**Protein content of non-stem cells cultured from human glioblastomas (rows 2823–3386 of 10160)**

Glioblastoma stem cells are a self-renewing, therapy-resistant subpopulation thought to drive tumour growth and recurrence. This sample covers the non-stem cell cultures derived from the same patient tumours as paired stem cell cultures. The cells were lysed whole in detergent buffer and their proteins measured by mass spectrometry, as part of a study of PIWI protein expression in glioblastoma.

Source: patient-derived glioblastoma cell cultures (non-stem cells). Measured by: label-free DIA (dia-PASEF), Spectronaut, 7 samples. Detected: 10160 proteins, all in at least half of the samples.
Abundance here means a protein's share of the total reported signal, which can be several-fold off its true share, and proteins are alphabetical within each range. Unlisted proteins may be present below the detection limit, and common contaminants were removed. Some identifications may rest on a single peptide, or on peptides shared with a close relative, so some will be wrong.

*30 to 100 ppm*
- AAAS Aladin
- ABCF2 ATP-binding cassette sub-family F member 2
- ABHD14B Putative protein-lysine deacylase ABHD14B
- ACAP2 Arf-GAP with coiled-coil, ANK repeat and PH domain-containing protein 2
- ACBD6 Acyl-CoA-binding domain-containing protein 6
- ACOT4 Peroxisomal succinyl-coenzyme A thioesterase
- ADGRE2 Adhesion G protein-coupled receptor E2
- AFG3L2 Mitochondrial inner membrane m-AAA protease component AFG3L2
- AGO1 Protein argonaute-1
- AGO3 Protein argonaute-3
- AGPAT5 1-acyl-sn-glycerol-3-phosphate acyltransferase epsilon
- AKAP8 A-kinase anchor protein 8
- AKR7A2 Aflatoxin B1 aldehyde reductase member 2
- AKTIP AKT-interacting protein
- ALKBH5 RNA demethylase ALKBH5
- AMDHD2 N-acetylglucosamine-6-phosphate deacetylase
- ANK2 Ankyrin-2
- ANK3 Ankyrin-3
- ANKIB1 Ankyrin repeat and IBR domain-containing protein 1
- ANKMY2 Ankyrin repeat and MYND domain-containing protein 2
- ANKRD17 Ankyrin repeat domain-containing protein 17
- ANLN Anillin
- ANO6 Anoctamin-6
- AP3M2 AP-3 complex subunit mu-2
- APOE Apolipoprotein E
- ARFGEF1 Brefeldin A-inhibited guanine nucleotide-exchange protein 1
- ARFIP2 Arfaptin-2
- ARFRP1 ADP-ribosylation factor-related protein 1
- ARGLU1 Arginine and glutamate-rich protein 1
- ARHGDIB Rho GDP-dissociation inhibitor 2
- ARHGEF10 Rho guanine nucleotide exchange factor 10
- ARHGEF12 Rho guanine nucleotide exchange factor 12
- ARMC6 Armadillo repeat-containing protein 6
- ATAD1 Outer mitochondrial transmembrane helix translocase
- ATG7 Ubiquitin-like modifier-activating enzyme ATG7
- ATG9A Autophagy-related protein 9A
- ATP2C1 Calcium-transporting ATPase type 2C member 1
- ATP5MJ ATP synthase F(0) complex subunit j, mitochondrial
- ATP6AP2 Renin receptor
- ATP6V0A2 V-type proton ATPase 116 kDa subunit a 2
- ATXN1 Ataxin-1
- AUP1 Lipid droplet-regulating VLDL assembly factor AUP1
- AVEN Cell death regulator Aven
- AXL Tyrosine-protein kinase receptor UFO
- B3GAT3 Galactosylgalactosylxylosylprotein 3-beta-glucuronosyltransferase 3
- BABAM1 BRISC and BRCA1-A complex member 1
- BAG5 BAG family molecular chaperone regulator 5
- BCKDHA 2-oxoisovalerate dehydrogenase subunit alpha, mitochondrial
- BDH2 Dehydrogenase/reductase SDR family member 6
- BICD2 Protein bicaudal D homolog 2
- BID BH3-interacting domain death agonist
- C2orf78 Uncharacterized protein C2orf78
- C8orf82 UPF0598 protein C8orf82
- CAMK2B Calcium/calmodulin-dependent protein kinase type II subunit beta
- CAMSAP2 Calmodulin-regulated spectrin-associated protein 2
- CAND2 Cullin-associated NEDD8-dissociated protein 2
- CARS2 Probable cysteine--tRNA ligase, mitochondrial
- CASK Peripheral plasma membrane protein CASK
- CBFB Core-binding factor subunit beta
- CBL E3 ubiquitin-protein ligase CBL
- CCDC186 Coiled-coil domain-containing protein 186
- CCS Copper chaperone for superoxide dismutase
- CCZ1B/CCZ1 Vacuolar fusion protein CCZ1 homolog B
- CD68 Macrosialin
- CD82 CD82 antigen
- CDH4 Cadherin-4
- CDK1 Cyclin-dependent kinase 1
- CDK16 Cyclin-dependent kinase 16
- CDK5RAP3 CDK5 regulatory subunit-associated protein 3
- CDKN2AIPNL CDKN2AIP N-terminal-like protein
- CETN2 Centrin-2
- CFAP20 Cilia- and flagella-associated protein 20
- CHID1 Chitinase domain-containing protein 1
- CHMP2B Charged multivesicular body protein 2b
- CHORDC1 Cysteine and histidine-rich domain-containing protein 1
- CHPF Chondroitin sulfate synthase 2
- CHTOP Chromatin target of PRMT1 protein
- CHUK Inhibitor of nuclear factor kappa-B kinase subunit alpha
- CIAO2B Cytosolic iron-sulfur assembly component 2B
- CLGN Calmegin
- CLN6 Ceroid-lipofuscinosis neuronal protein 6
- CMAS N-acylneuraminate cytidylyltransferase
- CMPK2 UMP-CMP kinase 2, mitochondrial
- CNOT3 CCR4-NOT transcription complex subunit 3
- CNRIP1 CB1 cannabinoid receptor-interacting protein 1
- COG4 Conserved oligomeric Golgi complex subunit 4
- COG8 Conserved oligomeric Golgi complex subunit 8
- COL4A1 Collagen alpha-1(IV) chain
- COMMD2 COMM domain-containing protein 2
- COMMD5 COMM domain-containing protein 5
- COMMD8 COMM domain-containing protein 8
- COPRS Coordinator of PRMT5 and differentiation stimulator
- COX6C Cytochrome c oxidase subunit 6C
- CPVL Probable serine carboxypeptidase CPVL
- CRADD Death domain-containing protein CRADD
- CRAT Carnitine O-acetyltransferase
- CREB1 Cyclic AMP-responsive element-binding protein 1
- CROT Peroxisomal carnitine O-octanoyltransferase
- CSNK1E Casein kinase I isoform epsilon
- CSNK2A2 Casein kinase II subunit alpha'
- CTBP1 C-terminal-binding protein 1
- CTHRC1 Collagen triple helix repeat-containing protein 1
- CTNNBL1 Beta-catenin-like protein 1
- CUL1 Cullin-1
- CUL2 Cullin-2
- CUL7 Cullin-7
- CYP1B1 Cytochrome P450 1B1
- CYP20A1 Cytochrome P450 20A1
- CYTH3 Cytohesin-3
- CZIB CXXC motif containing zinc binding protein
- DAB2 Disabled homolog 2
- DAG1 Dystroglycan 1
- DCAF8 DDB1- and CUL4-associated factor 8
- DCAKD Dephospho-CoA kinase domain-containing protein
- DDX24 ATP-dependent RNA helicase DDX24
- DECR2 Peroxisomal 2,4-dienoyl-CoA reductase [(3E)-enoyl-CoA-producing]
- DEGS1 Sphingolipid delta(4)-desaturase DES1
- DFFA DNA fragmentation factor subunit alpha
- DHFR Dihydrofolate reductase
- DHX36 ATP-dependent DNA/RNA helicase DHX36
- DKK3 Dickkopf-related protein 3
- DLGAP4 Disks large-associated protein 4
- DMXL1 DmX-like protein 1
- DNAJC11 DnaJ homolog subfamily C member 11
- DNAJC2 DnaJ homolog subfamily C member 2
- DNAJC8 DnaJ homolog subfamily C member 8
- DNPH1 5-hydroxymethyl-dUMP N-hydrolase
- DOHH Deoxyhypusine hydroxylase
- DOK1 Docking protein 1
- DOT1L Histone-lysine N-methyltransferase, H3 lysine-79 specific
- DPY19L1 Protein C-mannosyl-transferase DPY19L1
- DPY30 Protein dpy-30 homolog
- DPYSL4 Dihydropyrimidinase-related protein 4
- DTX3L E3 ubiquitin-protein ligase DTX3L
- DYM Dymeclin
- EEF1A2 Elongation factor 1-alpha 2
- EEFSEC Selenocysteine-specific elongation factor
- EFHD1 EF-hand domain-containing protein D1
- EIF2AK4 eIF-2-alpha kinase GCN2
- EIF4E2 Eukaryotic translation initiation factor 4E type 2
- ELP1 Elongator complex protein 1
- EMC6 ER membrane protein complex subunit 6
- EML1 Echinoderm microtubule-associated protein-like 1
- EML2 Echinoderm microtubule-associated protein-like 2
- ENSA Alpha-endosulfine
- ENTR1 Endosome-associated-trafficking regulator 1
- EPB41L3 Band 4.1-like protein 3
- EPHA2 Ephrin type-A receptor 2
- EPHB1 Ephrin type-B receptor 1
- EPN2 Epsin-2
- EPS8L2 Epidermal growth factor receptor kinase substrate 8-like protein 2
- ERCC2 General transcription and DNA repair factor IIH helicase subunit XPD
- ERI3 ERI1 exoribonuclease 3
- EXD2 Exonuclease 3'-5' domain-containing protein 2
- EXOSC10 Exosome complex component 10
- EXOSC2 Exosome complex component RRP4
- EXOSC6 Exosome complex component MTR3
- EXOSC8 Exosome complex component RRP43
- F8A1 40-kDa huntingtin-associated protein
- FAM120B Constitutive coactivator of peroxisome proliferator-activated receptor gamma
- FAM120C Constitutive coactivator of PPAR-gamma-like protein 2
- FAM162A Protein FAM162A
- FAM185A Protein FAM185A
- FAM8A1 Protein FAM8A1
- FAM91A1 Protein FAM91A1
- FBXL18 F-box/LRR-repeat protein 18
- FDXR NADPH:adrenodoxin oxidoreductase, mitochondrial
- FECH Ferrochelatase, mitochondrial
- FGD4 FYVE, RhoGEF and PH domain-containing protein 4
- FIP1L1 Pre-mRNA 3'-end-processing factor FIP1
- FITM2 Acyl-coenzyme A diphosphatase FITM2
- FKBP8 Peptidyl-prolyl cis-trans isomerase FKBP8
- FLOT1 Flotillin-1
- FMNL2 Formin-like protein 2
- FNDC3B Fibronectin type III domain-containing protein 3B
- GALK2 N-acetylgalactosamine kinase
- GALNS N-acetylgalactosamine-6-sulfatase
- GAR1 H/ACA ribonucleoprotein complex subunit 1
- GCC1 GRIP and coiled-coil domain-containing protein 1
- GEMIN5 Gem-associated protein 5
- GGA1 ADP-ribosylation factor-binding protein GGA1
- GGCT Gamma-glutamylcyclotransferase
- GGT7 Glutathione hydrolase 7
- GID8 Glucose-induced degradation protein 8 homolog
- GJA1 Gap junction alpha-1 protein
- GLA Alpha-galactosidase A
- GMFG Glia maturation factor gamma
- GNAI1 Guanine nucleotide-binding protein G(i) subunit alpha-1
- GNB1L Guanine nucleotide-binding protein subunit beta-like protein 1
- GOLGB1 Golgin subfamily B member 1
- GPATCH8 G patch domain-containing protein 8
- GPD1L Glycerol-3-phosphate dehydrogenase 1-like protein
- GPN2 GPN-loop GTPase 2
- GPR89A/GPR89B Golgi pH regulator A
- GRK2 Beta-adrenergic receptor kinase 1
- GTF2F2 General transcription factor IIF subunit 2
- H6PD GDH/6PGL endoplasmic bifunctional protein
- HABP4 Intracellular hyaluronan-binding protein 4
- HCFC1 Host cell factor 1
- HCFC2 Host cell factor 2
- HDHD2 Haloacid dehalogenase-like hydrolase domain-containing protein 2
- HECTD3 E3 ubiquitin-protein ligase HECTD3
- HEMK2 Methyltransferase HEMK2
- HGSNAT Heparan-alpha-glucosaminide N-acetyltransferase
- HIBCH 3-hydroxyisobutyryl-CoA hydrolase, mitochondrial
- HIKESHI Protein Hikeshi
- HMGA1 High mobility group protein HMG-I/HMG-Y
- HNRNPAB Heterogeneous nuclear ribonucleoprotein A/B
- HNRNPLL Heterogeneous nuclear ribonucleoprotein L-like
- HPS6 BLOC-2 complex member HPS6
- HRAS GTPase HRas
- HS1BP3 HCLS1-binding protein 3
- HTRA2 Serine protease HTRA2, mitochondrial
- HTT Huntingtin
- HYCC1 Hyccin
- INPPL1 Phosphatidylinositol 3,4,5-trisphosphate 5-phosphatase 2
- IPO13 Importin-13
- IPO8 Importin-8
- ITFG1 T-cell immunomodulatory protein
- ITIH5 Inter-alpha-trypsin inhibitor heavy chain H5
- JAK1 Tyrosine-protein kinase JAK1
- KCTD7 BTB/POZ domain-containing protein KCTD7
- KDM3B Lysine-specific demethylase 3B
- KIAA2013 Uncharacterized protein KIAA2013
- KIF20B Kinesin-like protein KIF20B
- KIFBP KIF-binding protein
- LAMA2 Laminin subunit alpha-2
- LARP4B La-related protein 4B
- LAS1L Ribosomal biogenesis protein LAS1L
- LDHD Probable D-lactate dehydrogenase, mitochondrial
- LHFPL6 LHFPL tetraspan subfamily member 6 protein
- LIMS3/LIMS4 LIM and senescent cell antigen-like-containing domain protein 3
- LRRC57 Leucine-rich repeat-containing protein 57
- LSM14A Protein LSM14 homolog A
- LSM3 U6 snRNA-associated Sm-like protein LSm3
- LSM4 U6 snRNA-associated Sm-like protein LSm4
- LUC7L Putative RNA-binding protein Luc7-like 1
- LYN Tyrosine-protein kinase Lyn
- LYRM7 Complex III assembly factor LYRM7
- LYSMD3 LysM and putative peptidoglycan-binding domain-containing protein 3
- LZTFL1 Leucine zipper transcription factor-like protein 1
- MAGT1 Dolichyl-diphosphooligosaccharide--protein glycosyltransferase subunit MAGT1
- MALT1 Mucosa-associated lymphoid tissue lymphoma translocation protein 1
- MAN1C1 Mannosyl-oligosaccharide 1,2-alpha-mannosidase IC
- MAN2B2 Epididymis-specific alpha-mannosidase
- MANBA Beta-mannosidase
- MAP2 Microtubule-associated protein 2
- MAP2K2 Dual specificity mitogen-activated protein kinase kinase 2
- MAP2K4 Dual specificity mitogen-activated protein kinase kinase 4
- MAP4K4 Mitogen-activated protein kinase kinase kinase kinase 4
- MAP4K5 Mitogen-activated protein kinase kinase kinase kinase 5
- MAPK10 Mitogen-activated protein kinase 10
- MAPK6 Mitogen-activated protein kinase 6
- MARCHF5 E3 ubiquitin-protein ligase MARCHF5
- MBLAC2 Acyl-coenzyme A thioesterase MBLAC2
- MCFD2 Multiple coagulation factor deficiency protein 2
- MCM4 DNA replication licensing factor MCM4
- MCRIP1 Mapk-regulated corepressor-interacting protein 1
- METTL13 eEF1A lysine and N-terminal methyltransferase
- MFF Mitochondrial fission factor
- MGAT2 Alpha-1,6-mannosyl-glycoprotein 2-beta-N-acetylglucosaminyltransferase
- MICAL2 [F-actin]-monooxygenase MICAL2
- MICOS10 MICOS complex subunit MIC10
- MID1 E3 ubiquitin-protein ligase Midline-1
- MMAB Corrinoid adenosyltransferase MMAB
- MPHOSPH9 M-phase phosphoprotein 9
- MPZL1 Myelin protein zero-like protein 1
- MRAS Ras-related protein M-Ras
- MRPL10 Large ribosomal subunit protein uL10m
- MRPL11 Large ribosomal subunit protein uL11m
- MRPL19 Large ribosomal subunit protein bL19m
- MRPL23 Large ribosomal subunit protein uL23m
- MRPL24 Large ribosomal subunit protein uL24m
- MRPL40 Large ribosomal subunit protein mL40
- MRPL41 Large ribosomal subunit protein mL41
- MRPL45 Large ribosomal subunit protein mL45
- MRPL50 Large ribosomal subunit protein mL50
- MRPS11 Small ribosomal subunit protein uS11m
- MRPS22 Small ribosomal subunit protein mS22
- MRPS26 Small ribosomal subunit protein mS26
- MRPS5 Small ribosomal subunit protein uS5m
- MRTO4 mRNA turnover protein 4 homolog
- MSH2 DNA mismatch repair protein Msh2
- MSH6 DNA mismatch repair protein Msh6
- MT-CYB Cytochrome b
- MT-ND2 NADH-ubiquinone oxidoreductase chain 2
- MTFR1L Mitochondrial fission regulator 1-like
- MTHFS 5-formyltetrahydrofolate cyclo-ligase
- MTM1 Myotubularin
- MTMR2 Phosphatidylinositol-3,5-bisphosphate 3-phosphatase MTMR2
- MTMR9 Myotubularin-related protein 9
- MXRA8 Matrix remodeling-associated protein 8
- MYH15 Myosin-15
- MYO9B Unconventional myosin-IXb
- NAA35 N-alpha-acetyltransferase 35, NatC auxiliary subunit
- NACC1 Nucleus accumbens-associated protein 1
- NCAPD2 Condensin complex subunit 1
- NCOA5 Nuclear receptor coactivator 5
- NDUFA5 NADH dehydrogenase [ubiquinone] 1 alpha subcomplex subunit 5
- NDUFA7 NADH dehydrogenase [ubiquinone] 1 alpha subcomplex subunit 7
- NECTIN2 Nectin-2
- NEMF Ribosome quality control complex subunit NEMF
- NF2 Merlin
- NHP2 H/ACA ribonucleoprotein complex subunit 2
- NLRP5 NACHT, LRR and PYD domains-containing protein 5
- NME6 Nucleoside diphosphate kinase 6
- NOA1 Nitric oxide-associated protein 1
- NOP56 Nucleolar protein 56
- NOP58 Nucleolar protein 58
- NOTCH2 Neurogenic locus notch homolog protein 2
- NT5C 5'(3')-deoxyribonucleotidase, cytosolic type
- NT5DC3 5'-nucleotidase domain-containing protein 3
- NUB1 NEDD8 ultimate buster 1
- NUDCD1 NudC domain-containing protein 1
- NUDT16L1 Tudor-interacting repair regulator protein
- NUDT19 Acyl-coenzyme A diphosphatase NUDT19
- NUDT2 Bis(5'-nucleosyl)-tetraphosphatase [asymmetrical]
- NUDT4B Diphosphoinositol polyphosphate phosphohydrolase NUDT4B
- NUFIP2 FMR1-interacting protein NUFIP2
- NUMBL Numb-like protein
- NUP153 Nuclear pore complex protein Nup153
- NUP188 Nucleoporin NUP188
- NUP35 Nucleoporin NUP35
- NUP37 Nucleoporin Nup37
- NUP43 Nucleoporin Nup43
- NUP50 Nuclear pore complex protein Nup50
- NUP54 Nucleoporin p54
- NXF1 Nuclear RNA export factor 1
- ODR4 Protein odr-4 homolog
- OSGEP tRNA N6-adenosine threonylcarbamoyltransferase
- OSTC Oligosaccharyltransferase complex subunit OSTC
- OTULIN Ubiquitin thioesterase otulin
- OXCT1 Succinyl-CoA:3-ketoacid coenzyme A transferase 1, mitochondrial
- PACS1 Phosphofurin acidic cluster sorting protein 1
- PACSIN3 Protein kinase C and casein kinase substrate in neurons protein 3
- PAK4 Serine/threonine-protein kinase PAK 4
- PAK6 Serine/threonine-protein kinase PAK 6
- PALS2 Protein PALS2
- PANK4 4'-phosphopantetheine phosphatase
- PANX1 Pannexin-1
- PARP14 Protein mono-ADP-ribosyltransferase PARP14
- PBK Lymphokine-activated killer T-cell-originated protein kinase
- PCDHGB2 Protocadherin gamma-B2
- PCOLCE2 Procollagen C-endopeptidase enhancer 2
- PEAK1 Inactive tyrosine-protein kinase PEAK1
- PEX14 Peroxisomal membrane protein PEX14
- PFKFB1 6-phosphofructo-2-kinase/fructose-2,6-bisphosphatase 1
- PGGT1B Geranylgeranyl transferase type-1 subunit beta
- PHKB Phosphorylase b kinase regulatory subunit beta
- PHLPP1 PH domain leucine-rich repeat-containing protein phosphatase 1
- PIK3R4 Phosphoinositide 3-kinase regulatory subunit 4
- PIN1 Peptidyl-prolyl cis-trans isomerase NIMA-interacting 1
- PIN4 Peptidyl-prolyl cis-trans isomerase NIMA-interacting 4
- PIP4P2 Type 2 phosphatidylinositol 4,5-bisphosphate 4-phosphatase
- PLCG1 1-phosphatidylinositol 4,5-bisphosphate phosphodiesterase gamma-1
- PLSCR1 Phospholipid scramblase 1
- PLXNA1 Plexin-A1
- PLXND1 Plexin-D1
- PMPCA Mitochondrial-processing peptidase subunit alpha
- PNN Pinin
- POGLUT1 Protein O-glucosyltransferase 1
- POGLUT2 Protein O-glucosyltransferase 2
- POGLUT3 Protein O-glucosyltransferase 3
- POLDIP2 Polymerase delta-interacting protein 2
- POLR2E DNA-directed RNA polymerases I, II, and III subunit RPABC1
- PPIL1 Peptidyl-prolyl cis-trans isomerase-like 1
- PPIL4 Peptidyl-prolyl cis-trans isomerase-like 4
- PPOX Protoporphyrinogen oxidase
- PPP1R21 Protein phosphatase 1 regulatory subunit 21
- PPP6R2 Serine/threonine-protein phosphatase 6 regulatory subunit 2
- PREPL Prolyl endopeptidase-like
- PRKAB1 5'-AMP-activated protein kinase subunit beta-1
- PRKAR2B cAMP-dependent protein kinase type II-beta regulatory subunit
- PRKD1 Serine/threonine-protein kinase D1
- PROCR Endothelial protein C receptor
- PSIP1 PC4 and SFRS1-interacting protein
- PTGES Prostaglandin E synthase
- PTGR2 Prostaglandin reductase 2
- PVR Poliovirus receptor
- PWP1 Periodic tryptophan protein 1 homolog
- PXK PX domain-containing protein kinase-like protein
- PXN Paxillin
- QKI KH domain-containing RNA-binding protein QKI
- QNG1 Queuosine 5'-phosphate N-glycosylase/hydrolase
- QSOX1 Sulfhydryl oxidase 1
- RAB44 Ras-related protein Rab-44
- RAB5IF GEL complex subunit OPTI
- RAB6D Ras-related protein Rab-6D
- RAB8A Ras-related protein Rab-8A
- RAB8B Ras-related protein Rab-8B
- RABEP2 Rab GTPase-binding effector protein 2
- RABGEF1 Rab5 GDP/GTP exchange factor
- RAE1 mRNA export factor RAE1
- RALGAPA1 Ral GTPase-activating protein subunit alpha-1
- RAP2A Ras-related protein Rap-2a
- RASA3 Ras GTPase-activating protein 3
- RBBP5 Retinoblastoma-binding protein 5
- RBM15 RNA-binding protein 15
- RBM25 RNA-binding protein 25
- RBM26 RNA-binding protein 26
- RBM38 RNA-binding protein 38
- RBM42 RNA-binding protein 42
- RBM4B RNA-binding protein 4B
- RBSN Rabenosyn-5
- RETSAT All-trans-retinol 13,14-reductase
- RHBDD2 Rhomboid domain-containing protein 2
- RHOT1 Mitochondrial Rho GTPase 1
- RIPOR1 Rho family-interacting cell polarization regulator 1
- RND3 Rho-related GTP-binding protein RhoE
- RNF114 E3 ubiquitin-protein ligase RNF114
- RNF14 E3 ubiquitin-protein ligase RNF14
- ROCK1 Rho-associated protein kinase 1
- RP2 Protein XRP2
- RPAP3 RNA polymerase II-associated protein 3
- RPL7L1 Ribosomal protein uL30-like
- RPP30 Ribonuclease P protein subunit p30
- RPS6KA4 Ribosomal protein S6 kinase alpha-4
- RPTOR Regulatory-associated protein of mTOR
- RSAD1 Radical S-adenosyl methionine domain-containing protein 1, mitochondrial
- RSL1D1 Ribosomal L1 domain-containing protein 1
- RUFY3 Protein RUFY3
- SAMD9 Sterile alpha motif domain-containing protein 9
- SAP18 Histone deacetylase complex subunit SAP18
- SCAF8 SR-related and CTD-associated factor 8
- SCARB1 Scavenger receptor class B member 1
- SCFD2 Sec1 family domain-containing protein 2
- SCRN3 Secernin-3
- SEL1L Protein sel-1 homolog 1
- SERPINE2 Glia-derived nexin
- SF3B5 Splicing factor 3B subunit 5
- SF3B6 Splicing factor 3B subunit 6
- SHFL Shiftless antiviral inhibitor of ribosomal frameshifting protein
- SIRPA Tyrosine-protein phosphatase non-receptor type substrate 1
- SIRT2 NAD-dependent protein deacetylase sirtuin-2
- SLC16A1 Monocarboxylate transporter 1
- SLC18B1 MFS-type transporter SLC18B1
- SLC25A20 Mitochondrial carnitine/acylcarnitine carrier protein
- SLC27A4 Long-chain fatty acid transport protein 4
- SLC2A6 Solute carrier family 2, facilitated glucose transporter member 6
- SLC33A1 Acetyl-coenzyme A transporter 1
- SLC38A7 Sodium-coupled neutral amino acid transporter 7
- SLC46A3 Lysosomal proton-coupled steroid conjugate and bile acid symporter SLC46A3
- SLC49A4 Solute carrier family 49 member 4
- SLC4A2 Anion exchange protein 2
- SLC5A3 Sodium/myo-inositol cotransporter
- SLC67A1 Solute carrier family 67 member A1
- SLIRP SRA stem-loop-interacting RNA-binding protein, mitochondrial
- SMAD3 Mothers against decapentaplegic homolog 3
- SMC1A Structural maintenance of chromosomes protein 1A
- SMC3 Structural maintenance of chromosomes protein 3
- SMCHD1 Structural maintenance of chromosomes flexible hinge domain-containing protein 1
- SMU1 WD40 repeat-containing protein SMU1
- SNRPC U1 small nuclear ribonucleoprotein C
- SNW1 SNW domain-containing protein 1
- SNX8 Sorting nexin-8
- SORD Sorbitol dehydrogenase
- SPPL2A Signal peptide peptidase-like 2A
- SQLE Squalene monooxygenase
- SRPK2 SRSF protein kinase 2
- SRRM1 Serine/arginine repetitive matrix protein 1
- SRSF2 Serine/arginine-rich splicing factor 2
- SRSF4 Serine/arginine-rich splicing factor 4
- SSH1 Protein phosphatase Slingshot homolog 1
- STK17A Serine/threonine-protein kinase 17A
- STRIP1 Striatin-interacting protein 1
- SUGP1 SURP and G-patch domain-containing protein 1
- SUGP2 SURP and G-patch domain-containing protein 2
- SUN2 SUN domain-containing protein 2
- SUPV3L1 ATP-dependent RNA helicase SUPV3L1, mitochondrial
- SURF1 Surfeit locus protein 1
- SYDE1 Rho GTPase-activating protein SYDE1
- SYMPK Symplekin
- SYNC Syncoilin
- SYNE1 Nesprin-1
- SYNJ2 Synaptojanin-2
- SYNM Synemin
- SYNPO Synaptopodin
- TAB1 TGF-beta-activated kinase 1 and MAP3K7-binding protein 1
- TACC1 Transforming acidic coiled-coil-containing protein 1
- TAF7 Transcription initiation factor TFIID subunit 7
- TANC1 Protein TANC1
- TAP2 Antigen peptide transporter 2
- TATDN1 Deoxyribonuclease TATDN1
- TBC1D23 TBC1 domain family member 23
- TBC1D5 TBC1 domain family member 5
- TBCA Tubulin-specific chaperone A
- TBK1 Serine/threonine-protein kinase TBK1
- TBL1X F-box-like/WD repeat-containing protein TBL1X
- TCOF1 Treacle protein
- TCP11L1 T-complex protein 11-like protein 1
- TFCP2 Alpha-globin transcription factor CP2
- TGFB2 Transforming growth factor beta-2 proprotein
- TJP2 Tight junction protein 2
- TK2 Thymidine kinase 2, mitochondrial
- TKFC Triokinase/FMN cyclase
- TM9SF1 Transmembrane 9 superfamily member 1
- TMEM119 Transmembrane protein 119
- TMEM120A Transmembrane protein 120A
- TMEM165 Putative divalent cation/proton antiporter TMEM165
- TMEM237 Transmembrane protein 237
- TMEM256 Transmembrane protein 256
- TMEM41B Transmembrane protein 41B
- TMEM70 Transmembrane protein 70, mitochondrial
- TMEM87A Transmembrane protein 87A
- TMF1 TATA element modulatory factor
- TMT1A Thiol S-methyltransferase TMT1A
- TOMM40 Mitochondrial import receptor subunit TOM40 homolog
- TPMT Thiopurine S-methyltransferase
- TPST2 Protein-tyrosine sulfotransferase 2
- TRA2B Transformer-2 protein homolog beta
- TRADD Tumor necrosis factor receptor type 1-associated DEATH domain protein
- TRAM2 Translocating chain-associated membrane protein 2
- TRAPPC2/TRAPPC2B Trafficking protein particle complex subunit 2
- TRIM32 E3 ubiquitin-protein ligase TRIM32
- TRIP10 Cdc42-interacting protein 4
- TRIP4 Activating signal cointegrator 1
- TRMT5 tRNA (guanine(37)-N(1))-methyltransferase
- TSEN34 tRNA-splicing endonuclease subunit Sen34
- TSR1 Pre-rRNA-processing protein TSR1 homolog
- TST Thiosulfate sulfurtransferase
- TUBGCP2 Gamma-tubulin complex component 2
- UBAP2 Ubiquitin-associated protein 2
- UBE2G1 Ubiquitin-conjugating enzyme E2 G1
- UBE2G2 Ubiquitin-conjugating enzyme E2 G2
- UBE4B Ubiquitin conjugation factor E4 B
- UBL4A Ubiquitin-like protein 4A
- UBP1 Upstream-binding protein 1
- UBR1 E3 ubiquitin-protein ligase UBR1
- UBR2 E3 ubiquitin-protein ligase UBR2
- UFC1 Ubiquitin-fold modifier-conjugating enzyme 1
- UFSP2 Ufm1-specific protease 2
- UGGT2 UDP-glucose:glycoprotein glucosyltransferase 2
- UPP1 Uridine phosphorylase 1
- UQCC2 Ubiquinol-cytochrome c reductase complex assembly factor 2
- UQCRQ Cytochrome b-c1 complex subunit 8
- URI1 Unconventional prefoldin RPB5 interactor 1
- USP15 Ubiquitin carboxyl-terminal hydrolase 15
- USP16 Ubiquitin carboxyl-terminal hydrolase 16
- USP8 Ubiquitin carboxyl-terminal hydrolase 8
- VCAN Versican core protein
- VPS25 Vacuolar protein-sorting-associated protein 25
- VPS26C Vacuolar protein sorting-associated protein 26C
- VPS33B Vacuolar protein sorting-associated protein 33B
- VPS50 Syndetin
- WARS2 Tryptophan--tRNA ligase, mitochondrial
- WBP11 WW domain-binding protein 11
- WDR11 WD repeat-containing protein 11
- WDR13 WD repeat-containing protein 13
- WDR26 WD repeat-containing protein 26
- WDR82 WD repeat-containing protein 82
- WNT5A Protein Wnt-5a
- XRCC1 DNA repair protein XRCC1
- XRCC4 DNA repair protein XRCC4
- XXYLT1 Xyloside xylosyltransferase 1
- YES1 Tyrosine-protein kinase Yes
- YIF1A Protein YIF1A
- YIF1B Protein YIF1B
- ZBTB10 Zinc finger and BTB domain-containing protein 10
- ZC3H7B Zinc finger CCCH domain-containing protein 7B
- ZNF324 Zinc finger protein 324A
- ZNF428 Zinc finger protein 428
- ZNF512B Zinc finger protein 512B
- ZNF706 Zinc finger protein 706
- ZRANB3 DNA annealing helicase and endonuclease ZRANB3